## Probable prefoldin subunit 6 (5568602) in Aedes aegypti [Q1HRG4]

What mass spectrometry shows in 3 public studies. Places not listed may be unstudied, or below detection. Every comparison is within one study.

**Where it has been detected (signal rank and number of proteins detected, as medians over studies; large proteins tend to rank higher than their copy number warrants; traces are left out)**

- Aag-2 cells (Aedes aegypti with Chikungunya virus) — no. 520 of 1300 (1 study)
- testis (Aedes aegypti with Wolbachia pipientis) — no. 930 of 2400 (1 study)
- Aag-2 cells — no. 790 of 1400 (1 study)
- midgut — no. 1400 of 2900 (1 study)